5565387, Multidrug resistance protein 2 (ATP-binding cassette protein c), Aedes aegypti

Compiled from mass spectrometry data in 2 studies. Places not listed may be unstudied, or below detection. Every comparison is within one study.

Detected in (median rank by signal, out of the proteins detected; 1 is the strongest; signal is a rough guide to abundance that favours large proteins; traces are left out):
- testis (Aedes aegypti with Wolbachia pipientis); #560 of 2400 (1 study)
- Aag-2 cells (Aedes aegypti with Chikungunya virus); #640 of 1300 (1 study)
- Aag-2 cells; #720 of 1400 (1 study)

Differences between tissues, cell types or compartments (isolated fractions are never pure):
- Aedes aegypti | early embryo vs testis | quantified only in testis (n=3)